**Protein composition of commercial wheat flour (Triticum aestivum) (1 to 322 of 1932)**

Store-bought wheat flour was analysed as an unfermented reference ingredient in a survey of the proteins in fermented foods. Proteins were extracted from the flour with a detergent buffer and bead beating, digested with trypsin, and identified against a wheat protein database. Wheat endosperm is dominated by storage proteins (glutenins and gliadins, which form gluten) together with protease and amylase inhibitors and lipid-transfer proteins.

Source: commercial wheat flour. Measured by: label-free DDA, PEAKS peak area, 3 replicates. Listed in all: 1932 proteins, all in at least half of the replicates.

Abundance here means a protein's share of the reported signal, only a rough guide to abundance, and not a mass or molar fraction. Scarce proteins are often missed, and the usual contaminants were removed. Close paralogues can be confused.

rank,gene_or_accession,name,share (%),found_in
1,P17314,Alpha-amylase/trypsin inhibitor CM3,9.9,3/3
2,CFC21_046078,Bifunctional inhibitor/plant lipid transfer protein/seed storage helical domain-containing protein,7.5,3/3
3,IMA1,Alpha-amylase inhibitor 0.28,6.5,3/3
4,P16851,Alpha-amylase/trypsin inhibitor CM2,5.6,3/3
5,P08488,"Glutenin, high molecular weight subunit 12",4.9,3/3
6,GLU-1D-1D,"Glutenin, high molecular weight subunit DX5",3.8,3/3
7,P16159,Alpha-amylase/trypsin inhibitor CM16,3.8,3/3
8,CFC21_063274,Bifunctional inhibitor/plant lipid transfer protein/seed storage helical domain-containing protein,2.7,3/3
9,CFC21_085772,Bifunctional inhibitor/plant lipid transfer protein/seed storage helical domain-containing protein,2.7,3/3
10,CFC21_010342,Cupin type-1 domain-containing protein,2.5,3/3
11,CFC21_106665,Bifunctional inhibitor/plant lipid transfer protein/seed storage helical domain-containing protein,2.2,3/3
12,CFC21_099966,Beta-amylase,2.2,3/3
13,CFC21_107213,Bifunctional inhibitor/plant lipid transfer protein/seed storage helical domain-containing protein,2,3/3
14,CFC21_059911,Beta-amylase,1.9,3/3
15,CFC21_040029,Bifunctional inhibitor/plant lipid transfer protein/seed storage helical domain-containing protein,1.8,3/3
16,CFC21_004713,Prolamin,1.7,3/3
17,P16850,Alpha-amylase/trypsin inhibitor CM1,1.7,3/3
18,Glo-3A,Globulin-3A,1.3,3/3
19,P02861,"Glutenin, high molecular weight subunit PC256",1.1,3/3
20,P93693,Serpin-Z1B,1.1,3/3
21,Gsp-1,GSP-1 Grain Softness Protein,1,3/3
22,PINA,Puroindoline-A,0.96,3/3
23,CFC21_068117,Cupin type-1 domain-containing protein,0.9,3/3
24,WAXY,"Granule-bound starch synthase 1, chloroplastic/amyloplastic",0.89,3/3
25,PINB,Puroindoline-B,0.88,3/3
26,P0CZ05,Avenin-like b2,0.81,3/3
27,CFC21_073917,Cupin type-1 domain-containing protein,0.76,3/3
28,CFC21_040030,Dimeric alpha-amylase inhibitor,0.71,3/3
29,CFC21_094402,Peptidase A1 domain-containing protein,0.71,3/3
30,P0CZ07,Avenin-like a2,0.61,3/3
31,A5A4L5,Avenin-like b4,0.51,3/3
32,P93692,Serpin-Z2B,0.49,3/3
33,GSP-1b,Grain softness protein,0.47,3/3
34,CFC21_024538,Alpha-amylase/subtilisin inhibitor,0.46,3/3
35,CFC21_060131,Cupin type-1 domain-containing protein,0.46,3/3
36,LTP1500,Non-specific lipid-transfer protein,0.45,3/3
37,CFC21_012926,Globulin 1,0.45,3/3
38,A0A3B5XT99,Bifunctional inhibitor/plant lipid transfer protein/seed storage helical domain-containing protein,0.42,3/3
39,P06659,Gamma-gliadin B,0.41,3/3
40,WZCI,Serpin-Z1A,0.38,3/3
41,CFC21_034200,Bifunctional inhibitor/plant lipid transfer protein/seed storage helical domain-containing protein,0.32,3/3
42,P0CZ09,Avenin-like a5,0.32,3/3
43,CFC21_108127,Serpin domain-containing protein,0.31,3/3
44,PR4B,Wheatwin-2,0.3,3/3
45,CFC21_008030,Globulin 1,0.29,3/3
46,ll908,Gamma gliadin-A3,0.28,3/3
47,CFC21_056115,Cupin type-1 domain-containing protein,0.27,3/3
48,A0A3B5Y1F9,Pyruvate phosphate dikinase,0.26,3/3
49,AVNLA,Avenin-like a1,0.24,3/3
50,P08453,Gamma-gliadin,0.24,3/3
51,CFC21_055003,Peroxidase,0.24,3/3
52,CFC21_028759,Sucrose synthase,0.24,3/3
53,CFC21_082325,Endoglucanase,0.24,3/3
54,P10385,"Glutenin, low molecular weight subunit",0.24,3/3
55,CFC21_020496,Bifunctional inhibitor/plant lipid transfer protein/seed storage helical domain-containing protein,0.23,3/3
56,CFC21_058462,Bifunctional inhibitor/plant lipid transfer protein/seed storage helical domain-containing protein,0.23,3/3
57,CFC21_080469,rRNA N-glycosylase,0.22,3/3
58,CFC21_095310,Bifunctional inhibitor/plant lipid transfer protein/seed storage helical domain-containing protein,0.22,3/3
59,THI1.3,Purothionin A-1,0.22,3/3
60,Q9ST58,Serpin-Z1C,0.22,3/3
61,CyP3,Peptidyl-prolyl cis-trans isomerase,0.21,3/3
62,CFC21_061948,Gamma-interferon-inducible lysosomal thiol reductase,0.21,3/3
63,LOC123184531,Prolamin,0.21,3/3
64,CFC21_101584,Sucrose synthase,0.19,3/3
65,P16315,"Glutenin, low molecular weight subunit PTDUCD1",0.19,3/3
66,CFC21_105951,chitinase,0.18,3/3
67,CFC21_009626,Prolamin,0.18,3/3
68,D2KFH1,Avenin-like a4,0.18,3/3
69,CFC21_024119,Peroxidase,0.17,3/3
70,P21292,Gamma-gliadin,0.17,3/3
71,CFC21_081785,Uncharacterized protein,0.16,3/3
72,CFC21_024976,Histone H4,0.16,3/3
73,CFC21_055390,Bifunctional inhibitor/plant lipid transfer protein/seed storage helical domain-containing protein,0.15,3/3
74,CFC21_084020,Bifunctional inhibitor/plant lipid transfer protein/seed storage helical domain-containing protein,0.15,3/3
75,CFC21_067641,SMP domain-containing protein,0.15,3/3
76,Gli-D2-15,Prolamin,0.15,3/3
77,CFC21_076899,Non-specific lipid-transfer protein,0.14,3/3
78,CFC21_037544,Methanethiol oxidase,0.14,3/3
79,CFC21_095313,Bifunctional inhibitor/plant lipid transfer protein/seed storage helical domain-containing protein,0.14,3/3
80,XIPI,Xylanase inhibitor protein 1,0.14,3/3
81,LOC123190806,alanine transaminase,0.13,3/3
82,FBA15,Fructose-bisphosphate aldolase,0.13,3/3
83,PDI,Protein disulfide-isomerase,0.13,3/3
84,Gsp1A,Grain softness protein,0.12,3/3
85,Clo1,Caleosin,0.12,3/3
86,CFC21_057899,Gamma-interferon-inducible lysosomal thiol reductase,0.12,3/3
87,P82900,Non-specific lipid-transfer protein 2G,0.12,3/3
88,TTHV,Type-5 thionin,0.11,3/3
89,Pur-B1,Alpha purothionin,0.11,3/3
90,CFC21_068556,rRNA N-glycosylase,0.11,3/3
91,CFC21_019727,Plant antimicrobial peptide domain-containing protein,0.11,3/3
92,CFC21_005658,Uncharacterized protein,0.1,3/3
93,CFC21_039774,Triosephosphate isomerase cytosolic,0.1,3/3
94,CFC21_060132,Cupin type-1 domain-containing protein,0.097,3/3
95,LOC123061845,Uncharacterized protein,0.094,3/3
96,CFC21_056114,Cupin type-1 domain-containing protein,0.093,3/3
97,CFC21_097319,Uncharacterized protein,0.087,3/3
98,CFC21_051922,Gamma-interferon-inducible lysosomal thiol reductase,0.08,3/3
99,CFC21_098179,Glyceraldehyde-3-phosphate dehydrogenase,0.079,3/3
100,gli-2,Prolamin,0.077,3/3
101,P04729,Gamma-gliadin B-I,0.076,3/3
102,CFC21_065587,phosphoenolpyruvate carboxylase,0.075,3/3
103,CFC21_052694,Large ribosomal subunit protein uL2 C-terminal domain-containing protein,0.074,3/3
104,CFC21_015402,PA domain-containing protein,0.072,3/3
105,CFC21_062560,Uncharacterized protein,0.071,3/3
106,LOC123148040,Elongation factor 1-gamma 2,0.071,3/3
107,P81713,Bowman-Birk type trypsin inhibitor,0.07,3/3
108,THI1.2,Alpha-2-purothionin,0.069,3/3
109,CFC21_016044,Translation elongation factor EF1B beta/delta subunit guanine nucleotide exchange domain-containing protein,0.068,3/3
110,Q9ST57,Serpin-Z2A,0.068,3/3
111,LOC123181082,Malate dehydrogenase,0.068,3/3
112,CFC21_005863,40S ribosomal protein S4,0.068,3/3
113,CFC21_041997,Uncharacterized protein,0.067,3/3
114,CFC21_034353,30S ribosomal protein S3 chloroplastic,0.065,3/3
115,CFC21_080285,S5 DRBM domain-containing protein,0.064,3/3
116,CFC21_101618,Aldose 1-epimerase,0.063,3/3
117,LOC123045995,Glutaredoxin domain-containing protein,0.063,3/3
118,LOC542963,Small ribosomal subunit protein eS1,0.063,3/3
119,CFC21_097349,Formate dehydrogenase mitochondrial,0.063,3/3
120,CFC21_098149,60S acidic ribosomal protein P0,0.061,3/3
121,14R2,14-3-3 protein,0.061,3/3
122,LOC543386,Elongation factor 1-alpha,0.06,3/3
123,CFC21_015688,"4-hydroxy-7-methoxy-3-oxo-3,4-dihydro-2H-1,4-benzoxazin-2-yl glucosidebeta-D-glucosidase",0.06,3/3
124,CFC21_056954,Protein disulfide-isomerase,0.059,3/3
125,TCTP,Translationally-controlled tumor protein homolog,0.056,3/3
126,CFC21_043277,Uncharacterized protein,0.054,3/3
127,PDF21,Defensin,0.054,3/3
128,CFC21_015603,Translation elongation factor EF1B beta/delta subunit guanine nucleotide exchange domain-containing protein,0.052,3/3
129,CFC21_088765,Bifunctional inhibitor/plant lipid transfer protein/seed storage helical domain-containing protein,0.051,3/3
130,CAMPLR22A2D_LOCUS2741,40S ribosomal protein S8,0.05,3/3
131,CFC21_035686,Aspartic proteinase,0.049,3/3
132,CFC21_065464,40S ribosomal protein S19,0.049,3/3
133,CFC21_078315,FAD dependent oxidoreductase domain-containing protein,0.047,3/3
134,A0A3B6TZY6,1 4-alpha-glucan branching enzyme,0.047,3/3
135,Clo2,Caleosin,0.046,3/3
136,CFC21_057671,Cupin type-1 domain-containing protein,0.046,3/3
137,CFC21_047390,Carbonic anhydrase,0.046,3/3
138,CFC21_071342,Oleosin,0.046,3/3
139,CFC21_060618,Dehydrin,0.045,3/3
140,LOC123093119,Cupin type-1 domain-containing protein,0.044,3/3
141,CFC21_007624,UspA domain-containing protein,0.044,3/3
142,CFC21_075903,Uncharacterized protein,0.043,3/3
143,CFC21_102940,60S ribosomal protein L13,0.043,3/3
144,CFC21_062794,SMP domain-containing protein,0.042,3/3
145,CFC21_029545,Actin,0.042,3/3
146,Ran1-2,GTP-binding nuclear protein,0.041,3/3
147,CFC21_070838,Pyruvate kinase,0.041,3/3
148,LOC123136851,NADP-dependent oxidoreductase domain-containing protein,0.04,3/3
149,CFC21_106478,Large ribosomal subunit protein uL6 alpha-beta domain-containing protein,0.039,3/3
150,CFC21_023635,Clp R domain-containing protein,0.039,3/3
151,CFC21_052701,40S ribosomal protein S16,0.039,3/3
152,pdil4-1,protein disulfide-isomerase,0.038,3/3
153,CFC21_054424,Small ribosomal subunit protein uS15 N-terminal domain-containing protein,0.037,3/3
154,CFC21_078876,Knottin scorpion toxin-like domain-containing protein,0.037,3/3
155,CFC21_034099,Small ribosomal subunit protein uS7c,0.037,3/3
156,PDF31,Defensin,0.036,3/3
157,CFC21_036887,Triose-phosphate isomerase,0.036,3/3
158,CFC21_057731,Uncharacterized protein,0.035,3/3
159,Em-D1,Em protein,0.033,3/3
160,GAPC6,Glyceraldehyde-3-phosphate dehydrogenase,0.033,3/3
161,PDF22,Defensin,0.033,3/3
162,CFC21_080096,H15 domain-containing protein,0.033,3/3
163,LOC123041764,60S ribosomal protein L11,0.033,3/3
164,PFP-BETA,Pyrophosphate--fructose 6-phosphate 1-phosphotransferase subunit beta,0.033,3/3
165,xiI,Xylanase inhibitor,0.033,3/3
166,CFC21_051805,Histone H2A,0.032,3/3
167,AGP-S,"Glucose-1-phosphate adenylyltransferase small subunit, chloroplastic/amyloplastic",0.032,3/3
168,LOC123056755,Bowman-Birk serine protease inhibitors family domain-containing protein,0.032,3/3
169,CFC21_008651,Uncharacterized protein,0.031,3/3
170,CFC21_018532,Oleosin,0.031,3/3
171,CFC21_042648,TRASH domain-containing protein,0.031,3/3
172,A0A3B5Y1K8,Peptidase M24 domain-containing protein,0.031,3/3
173,CFC21_067669,beta-glucosidase,0.03,3/3
174,CFC21_099278,60S acidic ribosomal protein P3,0.03,3/3
175,CFC21_046946,1 4-alpha-glucan branching enzyme,0.029,3/3
176,CFC21_098223,Ribosomal protein P1,0.029,3/3
177,CFC21_075285,Protein kinase domain-containing protein,0.028,3/3
178,CFC21_066623,60S ribosomal protein L7a,0.027,3/3
179,CFC21_017397,Plectin/eS10 N-terminal domain-containing protein,0.027,3/3
180,LOC123104893,Large ribosomal subunit protein uL18 C-terminal eukaryotes domain-containing protein,0.027,3/3
181,CFC21_006009,Uncharacterized protein,0.027,3/3
182,CFC21_069590,Thaumatin-like protein,0.027,3/3
183,CFC21_006360,Ribosomal protein L17,0.026,3/3
184,LOC123058077,Uncharacterized protein,0.026,3/3
185,CFC21_015561,Superoxide dismutase,0.026,3/3
186,CFC21_110587,Knottin scorpion toxin-like domain-containing protein,0.026,3/3
187,CFC21_025034,Small ribosomal subunit protein uS17 N-terminal domain-containing protein,0.026,3/3
188,CFC21_055122,Acid phosphatase,0.026,3/3
189,CFC21_052816,Alcohol dehydrogenase 1,0.025,3/3
190,CFC21_034976,Importin subunit alpha,0.025,3/3
191,CFC21_109215,Peroxiredoxin,0.025,3/3
192,CFC21_069623,SMP domain-containing protein,0.025,3/3
193,CFC21_041610,Isocitrate dehydrogenase,0.025,3/3
194,O64394,Thioredoxin H-type,0.025,3/3
195,LOC123085462,Heat shock cognate 70 kDa protein,0.024,3/3
196,CFC21_089958,Aldehyde dehydrogenase domain-containing protein,0.024,3/3
197,CFC21_055370,Bifunctional inhibitor/plant lipid transfer protein/seed storage helical domain-containing protein,0.024,3/3
198,A0A3B6PR10,ADP/ATP translocase,0.024,3/3
199,CFC21_007221,Bowman-Birk serine protease inhibitors family domain-containing protein,0.023,3/3
200,CFC21_102615,NTF2 domain-containing protein,0.023,3/3
201,LOC542831,Starch synthase chloroplastic/amyloplastic,0.023,3/3
202,CFC21_065114,DUF3700 domain-containing protein,0.023,3/3
203,CFC21_073584,Ribosomal protein L13a,0.022,3/3
204,EMH5,Em protein H5,0.022,3/3
205,LOC123087100,phosphoglucomutase (alpha-D-glucose-1 6-bisphosphate-dependent),0.022,3/3
206,CFC21_080522,ADF-H domain-containing protein,0.022,3/3
207,LOC123059094,Uncharacterized protein,0.022,3/3
208,CFC21_088134,60S ribosomal protein L6,0.022,3/3
209,LOC123187969,Large ribosomal subunit protein uL15/eL18 domain-containing protein,0.021,3/3
210,P10386,"Glutenin, low molecular weight subunit 1D1",0.021,3/3
211,PFP-ALPHA,Pyrophosphate--fructose 6-phosphate 1-phosphotransferase subunit alpha,0.02,3/3
212,CFC21_038660,Pectin acetylesterase,0.02,3/3
213,CFC21_049897,Xylanase inhibitor 725ACC,0.02,3/3
214,A0A3B6MQZ0,Proton pump-interactor 1,0.02,3/3
215,CFC21_046993,UTP--glucose-1-phosphate uridylyltransferase,0.02,3/3
216,CFC21_087522,30S ribosomal protein S11 chloroplastic,0.02,3/3
217,CFC21_070930,Uncharacterized protein,0.02,3/3
218,LOC123180603,Dihydrolipoyl dehydrogenase,0.02,3/3
219,CFC21_011909,Nucleoside diphosphate kinase,0.02,3/3
220,LOC542830,Secretory protein,0.02,3/3
221,CFC21_015182,L-ascorbate peroxidase,0.019,3/3
222,A0A3B6ARG1,40S ribosomal protein S6,0.019,3/3
223,LOC123146845,PINB-2v1-3,0.019,3/3
224,CFC21_061729,Cupin type-1 domain-containing protein,0.019,3/3
225,CFC21_063991,5-methyltetrahydropteroyltriglutamate--homocysteine S-methyltransferase,0.019,3/3
226,CFC21_083163,Uncharacterized protein,0.018,3/3
227,EM,Em protein,0.018,3/3
228,CFC21_007684,Small ribosomal subunit protein uS8c,0.018,3/3
229,CAMPLR22A2D_LOCUS1333,Protein groES,0.018,3/3
230,CFC21_023608,HMA domain-containing protein,0.018,3/3
231,RPL3,Ribosomal protein L3,0.018,3/3
232,CFC21_053723,Zeamatin-like protein,0.018,3/3
233,CFC21_023673,Desiccation-related protein PCC13-62,0.017,3/3
234,CFC21_052746,Non-specific lipid-transfer protein,0.017,3/3
235,CFC21_018252,Glutamate dehydrogenase,0.017,3/3
236,CFC21_005477,Cupin type-1 domain-containing protein,0.017,3/3
237,CFC21_042262,40S ribosomal protein S24,0.017,3/3
238,CFC21_099965,Bifunctional inhibitor/plant lipid transfer protein/seed storage helical domain-containing protein,0.017,3/3
239,CFC21_053282,Dehydrin,0.017,3/3
240,CFC21_013929,Acetohydroxy-acid reductoisomerase,0.017,3/3
241,CFC21_060257,Ribonuclease,0.017,3/3
242,CAMPLR22A2D_LOCUS3277,14-3-3 domain-containing protein,0.017,3/3
243,A0A3B5Y5J8,Guanine nucleotide-binding protein subunit beta-like protein A,0.017,3/3
244,LOC123059084,GH18 domain-containing protein,0.016,3/3
245,TRAES_3BF072500040CFD_c1,Peroxidase,0.016,3/3
246,PDF3,Defensin,0.016,3/3
247,CFC21_011030,30S ribosomal protein S4 chloroplastic,0.016,3/3
248,LOC123132233,26S proteasome non-ATPase regulatory subunit 2 homolog,0.016,3/3
249,CAMPLR22A2D_LOCUS2580,Eukaryotic translation initiation factor 5A,0.016,3/3
250,CFC21_065446,Protein phosphatase 2A structural subunit,0.016,3/3
251,LOC123039083,H(+)-exporting diphosphatase,0.016,3/3
252,CFC21_018185,Large ribosomal subunit protein eL14 domain-containing protein,0.016,3/3
253,CFC21_018641,Uncharacterized protein,0.016,3/3
254,CFC21_083678,Succinate--CoA ligase,0.016,3/3
255,LOC123119132,RRM domain-containing protein,0.016,3/3
256,CFC21_013801,60S ribosomal protein L18a,0.016,3/3
257,CFC21_013530,Uncharacterized protein,0.016,3/3
258,LOC123059798,Uncharacterized protein,0.016,3/3
259,CFC21_090316,K Homology domain-containing protein,0.015,3/3
260,CFC21_053114,40S ribosomal protein S27,0.015,3/3
261,LOC123188854,alanine transaminase,0.015,3/3
262,CFC21_066778,Enoyl reductase (ER) domain-containing protein,0.015,3/3
263,CAMPLR22A2D_LOCUS4199,Uncharacterized protein,0.015,3/3
264,PDF16,Defensin,0.015,3/3
265,LOC123191382,methenyltetrahydrofolate cyclohydrolase,0.015,3/3
266,CFC21_065882,aldehyde dehydrogenase (NAD(+)),0.014,3/3
267,CFC21_006200,Uncharacterized protein,0.014,3/3
268,CFC21_077565,Trehalose 6-phosphate phosphatase,0.014,3/3
269,CFC21_086400,Prolamin,0.014,3/3
270,CFC21_067614,Histone H2A,0.014,3/3
271,CFC21_102857,Polyadenylate-binding protein,0.014,3/3
272,LOC123129019,RanBD1 domain-containing protein,0.014,3/3
273,CFC21_103491,T-complex protein 1 subunit gamma,0.014,3/3
274,CFC21_109353,Superoxide dismutase,0.014,3/3
275,P0CZ10,Avenin-like a6,0.014,3/3
276,CFC21_085123,Formamidase,0.014,3/3
277,CFC21_015361,PH domain-containing protein,0.013,3/3
278,CFC21_053281,Endoplasmic reticulum oxidoreductin-1,0.013,3/3
279,CFC21_089633,AAA+ ATPase domain-containing protein,0.013,3/3
280,CAMPLR22A2D_LOCUS1521,40S ribosomal protein S6,0.013,3/3
281,LOC123182954,ATP synthase subunit beta,0.013,3/3
282,PER1,1-Cys peroxiredoxin PER1,0.013,3/3
283,ltp7.1b,Type 2 non specific lipid transfer protein,0.013,3/3
284,LOC123066247,Uncharacterized protein,0.013,3/3
285,CFC21_106900,Acid phosphatase,0.013,3/3
286,CFC21_016776,Thioredoxin,0.013,3/3
287,CFC21_043252,fructokinase,0.013,3/3
288,CFC21_034764,Water stress and hypersensitive response domain-containing protein,0.013,3/3
289,CFC21_095327,Bifunctional inhibitor/plant lipid transfer protein/seed storage helical domain-containing protein,0.013,3/3
290,LOC123070589,Glutaredoxin-dependent peroxiredoxin,0.013,3/3
291,wSSII-D,Starch synthase II-D,0.013,3/3
292,Gli-1,Gamma gliadin-D4,0.013,3/3
293,CFC21_068241,H15 domain-containing protein,0.013,3/3
294,CFC21_073775,Inosine-5'-monophosphate dehydrogenase,0.013,3/3
295,CFC21_051222,Cupin type-1 domain-containing protein,0.013,3/3
296,LOC123105426,Lysine--tRNA ligase,0.012,3/3
297,rab,Rab protein,0.012,3/3
298,CFC21_074379,40S ribosomal protein S26,0.012,3/3
299,CFC21_037506,Obg-like ATPase 1,0.012,3/3
300,LOC123128998,acetyl-CoA C-acyltransferase,0.012,3/3
301,P81496,Allergen C-C,0.012,2/3
302,A0A3B6U437,SHSP domain-containing protein,0.012,3/3
303,Cat3-A1,Catalase,0.012,3/3
304,CFC21_053846,40S ribosomal protein S25,0.012,3/3
305,A0A3B6LY08,Water stress and hypersensitive response domain-containing protein,0.012,3/3
306,CFC21_036826,40S ribosomal protein S23,0.012,3/3
307,LOC123056724,Bowman-Birk serine protease inhibitors family domain-containing protein,0.011,3/3
308,CFC21_007069,Uncharacterized protein,0.011,3/3
309,CFC21_044743,Peroxidase,0.011,3/3
310,CFC21_047004,EF-hand domain-containing protein,0.011,3/3
311,CFC21_005988,Ubiquitin-like domain-containing protein,0.011,3/3
312,CFC21_074040,Eukaryotic translation initiation factor 3 subunit B,0.011,3/3
313,CFC21_052148,Cupin type-1 domain-containing protein,0.011,3/3
314,CFC21_051939,40S ribosomal protein S7,0.011,3/3
315,CFC21_036705,phosphoglycerate mutase (2 3-diphosphoglycerate-independent),0.011,3/3
316,LOC123088402,6-phosphogluconate dehydrogenase decarboxylating,0.011,3/3
317,CFC21_050980,Uncharacterized protein,0.011,3/3
318,CFC21_057914,pyruvate decarboxylase,0.011,3/3
319,CFC21_044864,NAD-dependent epimerase/dehydratase domain-containing protein,0.011,3/3
320,CFC21_056597,Dehydrin,0.011,3/3
321,LOC123187066,Outer envelope pore protein 16 chloroplastic,0.011,3/3
322,CFC21_047786,ATP synthase subunit beta,0.011,3/3

The most abundant proteins are the alpha-amylase/trypsin inhibitors (CM1, CM2, CM3, CM16 and the 0.28 inhibitor), high-molecular-weight glutenin subunits and seed lipid-transfer/storage proteins. These are followed by beta-amylases, serpins, globulins and puroindolines, which control grain hardness. Gliadins rank lower than their known share of grain protein, possibly because these proline- and glutamine-rich proteins yield few tryptic peptides.